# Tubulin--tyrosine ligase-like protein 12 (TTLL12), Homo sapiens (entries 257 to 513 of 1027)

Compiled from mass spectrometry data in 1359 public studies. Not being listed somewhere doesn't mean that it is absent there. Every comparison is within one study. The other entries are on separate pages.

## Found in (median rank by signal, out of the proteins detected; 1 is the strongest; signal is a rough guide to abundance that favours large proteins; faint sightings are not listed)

epidermis  rank 640 of 2300 (3 studies, 440 to 1000)
tumor pericytes  rank 1000 of 5600 (1 study)
TT cells  rank 1200 of 8100 (1 study)
mammary epithelial and breast cancer cell lines  rank 890 of 4300 (1 study)
293T cells (Homo sapiens with Severe acute respiratory syndrome coronavirus 2)  rank 1200 of 7600 (1 study)
endothelial cells  rank 900 of 4300 (1 study)
LNCaP-abl cells  rank 600 of 1900 (1 study)
Mono-Mac-6 cells  rank 1100 of 6000 (1 study)
Hs 766T cells  rank 670 of 2400 (2 studies, 470 to 880)
SU-DIPGXIII cells  rank 710 of 2600 (1 study)
jejunal mucosa  rank 1100 of 6400 (1 study)
UM-UC-3 cells  rank 890 of 4100 (2 studies, 650 to 1100)
NT2 cells  rank 1100 of 6100 (2 studies, 1000 to 1200)
glioblastoma cells  rank 980 of 5000 (6 studies, 490 to 1600)
SQ20B cells  rank 790 of 3200 (1 study)
sputum  rank 650 of 2200 (2 studies, 570 to 740)
A375 cells  rank 1100 of 5800 (15 studies, middle half 920 to 1400)
iPSC-derived myoblasts  rank 1100 of 5700 (1 study)
esophagus  rank 740 of 2800 (6 studies, 280 to 1100)
breast tumor  rank 900 of 4100 (7 studies, 320 to 1200)
ovarian tumor  rank 1200 of 7300 (3 studies, 1000 to 1600)
monocytes (Homo sapiens with Zika virus)  rank 750 of 2800 (1 study)
HaCaT cells (Homo sapiens with Human alphaherpesvirus 1)  rank 1100 of 5800 (1 study)
Ewing sarcoma cells  rank 1200 of 7300 (1 study)
hematopoietic stem cells  rank 830 of 3500 (1 study)
skin tumor  rank 1100 of 6500 (1 study)
neuroblastoma cells  rank 730 of 2700 (2 studies, 670 to 790)
HepG2 cells  rank 1100 of 5800 (21 studies, middle half 900 to 1400)
embryoid bodies  rank 1200 of 7200 (1 study)
SNU-387 cells  rank 1100 of 6300 (2 studies, 340 to 1900)
iPSC-derived neurons  rank 1200 of 6800 (6 studies, 860 to 1700)
Ishikawa cells  rank 1000 of 5400 (2 studies, 640 to 1400)
testis  rank 890 of 3900 (2 studies, 450 to 1300)
SK-MEL-239 cells  rank 980 of 4700 (1 study)
diffuse intrinsic pontine glioma cells  rank 730 of 2600 (1 study)
colorectal tumor  rank 910 of 4000 (5 studies, 800 to 1500)
Capan-2 cells  rank 700 of 2400 (3 studies, 310 to 780)
A2780 cells  rank 1200 of 7300 (3 studies, 840 to 1400)
HaCaT cells  rank 910 of 3900 (7 studies, 600 to 1100)
1BR3-hTERT cells  rank 1200 of 7400 (1 study)
myospheres  rank 720 of 2500 (1 study)
THP-1 macrophages (Homo sapiens with Vaccinia virus)  rank 1200 of 7200 (1 study)
ACHN cells  rank 850 of 3400 (1 study)
oral squamous cell carcinoma  rank 990 of 4600 (1 study)
activated CD4+ T cells  rank 860 of 3400 (1 study)
2102Ep cells  rank 830 of 3200 (1 study)
SU.86.86 cells  rank 1300 of 7900 (1 study)
HUVEC  rank 1200 of 6300 (6 studies, 730 to 1900)
keratinocytes  rank 950 of 4100 (6 studies, 770 to 1800)
OVSAHO cells  rank 1100 of 5000 (1 study)
granulosa cells  rank 950 of 4000 (4 studies, 530 to 1300)
cerebral organoids  rank 1100 of 5400 (9 studies, middle half 950 to 1400)
osteosarcoma cells  rank 1300 of 7100 (1 study)
H460 cells  rank 1000 of 4800 (2 studies, 590 to 1500)
P12-ICHIKAWA cells  rank 870 of 3300 (1 study)
intervertebral disc (Homo sapiens with Mycobacterium tuberculosis)  rank 560 of 1400 (1 study)
A-498 cells  rank 1100 of 5300 (2 studies, 1000 to 1200)
metastatic pancreatic ductal adenocarcinoma tumor  rank 1300 of 7000 (1 study)
peripheral blood AML blasts  rank 1100 of 5500 (1 study)
22Rv1 cells  rank 1100 of 5100 (8 studies, middle half 940 to 1600)
HBEC3-KT cells  rank 1000 of 4600 (1 study)
neural progenitor cells  rank 1300 of 7300 (3 studies, 970 to 2000)
KM12 cells  rank 1100 of 5500 (2 studies, 1100 to 1200)
blood neutrophils  rank 960 of 3900 (8 studies, middle half 800 to 1200)
U1 cells (Homo sapiens with Human immunodeficiency virus 1)  rank 1200 of 6400 (1 study)
brain microvascular endothelial cells  rank 1100 of 4900 (5 studies, 870 to 1400)
EBC-1 cells  rank 1300 of 7100 (1 study)
HT-1080 cells  rank 1100 of 5000 (5 studies, 960 to 1200)
CD4+CCR6+ T cells  rank 1100 of 5000 (1 study)
Calu-3 cells  rank 1300 of 7400 (2 studies, 1100 to 1600)
pelvis  rank 1200 of 5400 (1 study)
trophoblast stem cells  rank 1100 of 5200 (2 studies, 850 to 1400)
HT-29 cells  rank 1300 of 7100 (6 studies, 970 to 2500)
H4 neuroglioma cells  rank 930 of 3500 (1 study)
adrenal gland  rank 1200 of 6300 (3 studies, 1100 to 1400)
AGS cells  rank 1100 of 5300 (3 studies, 900 to 1200)
colorectal adenoma  rank 1100 of 5200 (2 studies, 1000 to 1200)
low-density neutrophils  rank 900 of 3200 (1 study)
PL45 cells  rank 790 of 2500 (1 study)
D283 Med cells  rank 1500 of 9600 (1 study)
HEK293A cells  rank 1000 of 4400 (1 study)
Huh7 cells (Homo sapiens with SARS coronavirus)  rank 1300 of 6500 (1 study)
LOUCY cells  rank 960 of 3600 (1 study)
AMO-1 cells  rank 1000 of 3900 (2 studies, 960 to 1000)
kidney tubular epithelial cells  rank 1500 of 9200 (1 study)
red blood cells  rank 460 of 840 (3 studies, 400 to 500)
NCI-H929 cells  rank 1500 of 8500 (1 study)
renal proximal tubular epithelial cells (Homo sapiens with BK polyomavirus)  rank 1400 of 7500 (1 study)
HSB-2 cells  rank 930 of 3300 (1 study)
sperm  rank 830 of 2600 (9 studies, middle half 780 to 1300)
THP-1 cells (Homo sapiens with Mycobacterium marinum)  rank 900 of 3100 (1 study)
gastric cancer cell lines  rank 1400 of 7500 (1 study)
OKF6/TERT1 cells  rank 1100 of 4100 (1 study)
BT-20 cells  rank 1300 of 6000 (2 studies, 1100 to 1500)
liver metastasis  rank 1400 of 7000 (1 study)
KM12L4a cells  rank 1200 of 5600 (1 study)
neural stem cells  rank 1500 of 8400 (2 studies, 1200 to 1800)
SK-BR-3 cells  rank 1200 of 5600 (3 studies, 630 to 1400)
cancer-associated fibroblasts  rank 1400 of 6700 (2 studies, 1300 to 1400)
skin  rank 970 of 3400 (11 studies, middle half 930 to 1100)
gingiva  rank 620 of 1400 (1 study)
renal proximal tubular epithelial cells  rank 1400 of 7500 (1 study)
C3A cells  rank 970 of 3400 (1 study)
ovarian carcinoma  rank 1100 of 4400 (1 study)
iPSC-derived neuronal cells  rank 1400 of 7600 (1 study)
U2OS cells  rank 1200 of 5200 (18 studies, middle half 900 to 1600)
THP-1 macrophages  rank 1200 of 4800 (8 studies, middle half 1100 to 1300)
triple-negative breast cancer cells  rank 790 of 2300 (1 study)
pericytes  rank 1300 of 6500 (1 study)
IGROV1 cells  rank 1200 of 5200 (1 study)
EA.hy926 cells  rank 1500 of 7900 (2 studies, 1400 to 1600)
induced regulatory T cells  rank 990 of 3500 (1 study)
macrophages  rank 1000 of 3600 (2 studies, 810 to 1200)
T-ALL cells  rank 1200 of 4800 (2 studies)
ChiPS4 cells  rank 1100 of 3900 (1 study)
NCI-H1568 cells  rank 1400 of 7200 (1 study)
SUP-T1 cells  rank 890 of 2700 (2 studies, 760 to 1000)
neutrophils  rank 950 of 3100 (4 studies, 550 to 1200)
pluripotent stem cell-derived neurons  rank 1100 of 4100 (1 study)
SK-MEL-2 cells  rank 1400 of 6600 (1 study)
KGN cells  rank 1100 of 4100 (3 studies, 990 to 1200)
fibroblasts (Homo sapiens with human cytomegalovirus)  rank 1400 of 6600 (1 study)
Caco-2 cells  rank 1200 of 4900 (6 studies, 720 to 1600)
RD cells  rank 1500 of 7700 (2 studies, 1400 to 1600)
iPSC-derived retinal pigment epithelium  rank 1500 of 7600 (1 study)
MDA-MB-231 cells  rank 1200 of 4500 (37 studies, middle half 880 to 1600)
colon mucosa  rank 1100 of 3700 (4 studies, 930 to 1300)
dermal microvascular endothelial cells  rank 1400 of 6700 (2 studies, 1100 to 1700)
hTERT RPE-1 cells  rank 1500 of 7100 (3 studies, 1400 to 1800)
liver sinusoidal endothelial cells  rank 1400 of 6800 (1 study)
RERF-LC-KJ cells  rank 1000 of 3300 (1 study)
mature monocyte-derived dendritic cells (Homo sapiens with human herpesvirus 2)  rank 1100 of 3800 (1 study)
soleus muscle  rank 1300 of 5800 (1 study)
mesenchymal stem cells  rank 1400 of 6300 (3 studies, 1200 to 2600)
pancreatic tumor  rank 1300 of 5100 (4 studies, 1100 to 1800)
MCF-7 cells  rank 1200 of 4600 (31 studies, middle half 990 to 1600)
DAOY cells  rank 1400 of 5900 (2 studies, 520 to 2200)
BJ-5ta cells  rank 1400 of 6400 (1 study)
brown adipocytes  rank 980 of 3100 (1 study)
cancer cell lines  rank 1500 of 6900 (2 studies, 560 to 2400)
pancreatic stellate cells  rank 1200 of 4200 (1 study)
Huh7 cells (Homo sapiens with Severe acute respiratory syndrome coronavirus 2)  rank 1400 of 5900 (2 studies, 1000 to 1700)
LNCaP AI cells  rank 1500 of 6700 (1 study)
head and neck squamous cell carcinoma tumor  rank 1700 of 9200 (1 study)
glioma stem cells  rank 1500 of 7000 (3 studies, 880 to 2200)
synovial fibroblasts  rank 1400 of 6000 (1 study)
monocyte-derived mature dendritic cells (Homo sapiens with Human alphaherpesvirus 2)  rank 1100 of 3900 (1 study)
luminal progenitor cells  rank 1400 of 5800 (1 study)
exocrine pancreas  rank 1400 of 5800 (2 studies, 1200 to 1500)
pancreatic ductal adenocarcinoma xenograft (Homo sapiens with Mus musculus)  rank 960 of 2800 (1 study)
HCC1937 cells  rank 1200 of 4100 (1 study)
T cells  rank 1100 of 3700 (7 studies, 670 to 1800)
Huh-7 Lunet cells  rank 940 of 2700 (1 study)
CaOV3 cells  rank 1300 of 5000 (1 study)
induced neurons  rank 1500 of 6700 (4 studies, 1200 to 3100)
CD3+ T cells  rank 1000 of 3100 (1 study)
mature monocyte-derived dendritic cells  rank 1100 of 3800 (1 study)
pericytes (Homo sapiens with Human immunodeficiency virus 1 with Severe acute respiratory syndrome coronavirus 2)  rank 1500 of 6500 (1 study)
Huh7 cells  rank 1500 of 7000 (12 studies, middle half 1200 to 1800)
SEM cells  rank 1700 of 8100 (1 study)
liver endothelial cells  rank 1700 of 8400 (1 study)
peripheral blood mononuclear cells  rank 1400 of 5900 (5 studies, 760 to 2400)
AC16 cells  rank 1500 of 6500 (2 studies, 1400 to 1600)
PNT1A cells  rank 1400 of 5300 (1 study)
dermal lymphatic endothelial cells  rank 1300 of 4600 (1 study)
bone marrow leukemic blasts  rank 870 of 2200 (1 study)
colon  rank 1200 of 4400 (6 studies, 790 to 1600)
choroid plexus organoids  rank 1500 of 6300 (1 study)
U251 cells  rank 1400 of 5400 (3 studies, 1000 to 1800)
451Lu cells  rank 1200 of 4000 (1 study)
pericytes (Homo sapiens with Severe acute respiratory syndrome coronavirus 2)  rank 1500 of 6500 (1 study)
exocrine pancreas parenchyma  rank 1400 of 5900 (1 study)
anus  rank 950 of 2600 (1 study)
iPSC-derived endothelial cells  rank 1500 of 6700 (1 study)
blood outgrowth endothelial cells  rank 1700 of 8300 (1 study)
stratum corneum  rank 1100 of 3500 (1 study)
skull bone marrow  rank 1200 of 4300 (1 study)
lung endothelial cells  rank 1700 of 8500 (1 study)
pancreatic stroma  rank 1400 of 5300 (1 study)
high-grade glioma  rank 1100 of 3500 (2 studies, 800 to 1400)
vertebra  rank 1400 of 5700 (1 study)
RCC4 cells  rank 1500 of 6300 (1 study)
gingival crevicular fluid (Homo sapiens with microbial community)  rank 940 of 2500 (1 study)
adipose-derived stem cells  rank 1100 of 3100 (1 study)
jejunal enterocytes  rank 1500 of 6200 (1 study)
Caki-1 cells  rank 1100 of 3400 (1 study)
iPSC-derived podocytes  rank 1100 of 3400 (1 study)
endothelial colony forming cells  rank 1700 of 8300 (1 study)
MO3.13 cells  rank 1100 of 3200 (1 study)
pancreatic neuroendocrine neoplasm  rank 1600 of 7000 (1 study)
HFFF-TERT fibroblasts (Homo sapiens with human cytomegalovirus)  rank 1500 of 5800 (1 study)
NBL-S cells  rank 1200 of 3900 (1 study)
melanoma  rank 1700 of 7300 (3 studies, 790 to 1700)
MDA-MB-415 cells  rank 1200 of 4000 (1 study)
double-positive cells  rank 1500 of 5800 (1 study)
circulating osteoprogenitor cells  rank 1000 of 2900 (1 study)
neural stem cell spheroids  rank 1000 of 2600 (1 study)
breast  rank 1300 of 4200 (4 studies, 860 to 1600)
lung microvascular endothelial cells  rank 1300 of 4600 (1 study)
low-grade serous ovarian carcinoma cell lines  rank 1400 of 5500 (1 study)
tear fluid  rank 1100 of 3000 (5 studies, 860 to 1300)
Tig120 fibroblasts  rank 1100 of 3500 (1 study)
pancreatic duct-like organoids  rank 1400 of 5200 (2 studies, 1200 to 1600)
skeletal muscle myotubes  rank 1100 of 3400 (2 studies, 660 to 1600)
neuroepithelial stem cells  rank 1100 of 3200 (1 study)
KMS-34 cells  rank 1300 of 4700 (1 study)
regulatory T cells  rank 1100 of 3100 (1 study)
conventional CD4+ T cells  rank 1100 of 3000 (1 study)
HFF-1 cells (Homo sapiens with Monkeypox virus)  rank 1100 of 3000 (1 study)
kidney endothelial cells  rank 1800 of 8500 (1 study)
iPSC-derived cortical neurons  rank 1500 of 5500 (2 studies, 1300 to 1600)
Mast97 cells  rank 1800 of 8700 (1 study)
monocyte-derived mature dendritic cells (Homo sapiens with Human alphaherpesvirus 1)  rank 1200 of 3900 (1 study)
SH-SY5Y cells  rank 1700 of 7300 (14 studies, middle half 1400 to 2100)
brain  rank 1400 of 5100 (3 studies, 760 to 2300)
HD-MB03 cells  rank 1300 of 4300 (2 studies, 900 to 1700)
BLM cells  rank 1800 of 7700 (1 study)
primary hepatocytes  rank 1500 of 5400 (2 studies)
A1847 cells  rank 1300 of 4400 (1 study)
thymus  rank 1100 of 3100 (1 study)
lung  rank 1400 of 4700 (7 studies, 640 to 2400)
iPSC-derived cardiomyocytes  rank 1600 of 6000 (7 studies, 790 to 2700)
Patu-T cells  rank 1100 of 2800 (1 study)
T47D cells  rank 1300 of 4300 (8 studies, middle half 1100 to 1800)
stem cell-derived cardiomyocyte aggregates  rank 1300 of 4000 (1 study)
monocytes  rank 1100 of 2900 (4 studies, 720 to 1600)
neurons  rank 1500 of 5800 (1 study)
giant cell tumor of bone cells  rank 1700 of 7000 (1 study)
SK-OV-3 cells  rank 1400 of 4400 (4 studies, 430 to 2100)
PC-3 and PC-3M cells  rank 1100 of 2600 (1 study)
MAST109 cells  rank 1900 of 8700 (1 study)
dermis  rank 1000 of 2500 (2 studies, 900 to 1200)
OVCAR-8 cells  rank 1600 of 6000 (3 studies, 1600 to 2000)
endometrial organoids  rank 670 of 1100 (1 study)
NCI-H292 cells  rank 930 of 2000 (1 study)
OMM2.3 cells  rank 1200 of 3300 (1 study)
liver spheroids  rank 1600 of 5900 (1 study)
DKFZ-BT40 cells  rank 1600 of 5600 (1 study)
H1792 cells  rank 1100 of 2900 (1 study)
monocyte-derived mature dendritic cells  rank 1300 of 3900 (1 study)
tonsil  rank 1500 of 5000 (1 study)
meningioma  rank 680 of 1100 (1 study)
KURAMOCHI cells  rank 1500 of 5100 (1 study)
thrombus  rank 730 of 1200 (1 study)
intestine  rank 1100 of 2600 (1 study)
CD8+ CAR-T cells  rank 1700 of 6400 (1 study)
dental pulp stem cells  rank 1400 of 4400 (1 study)
A375R cells  rank 1600 of 5600 (1 study)
LPS141 cells  rank 1700 of 6600 (1 study)
hippocampal graft (Homo sapiens with Mus musculus)  rank 1800 of 7600 (1 study)
iPSC-derived neural cells  rank 1900 of 8300 (1 study)
ECRF24 cells  rank 1200 of 3300 (1 study)
HFFF2 cells  rank 1700 of 6700 (1 study)
umbilical vein endothelial cells  rank 1600 of 5400 (5 studies, 840 to 2500)
U937 cells  rank 1600 of 5400 (6 studies, 650 to 2500)
prostate cancer cells  rank 2000 of 8400 (2 studies, 870 to 3000)
ARPE-19 cells  rank 1700 of 6600 (2 studies, 1600 to 1900)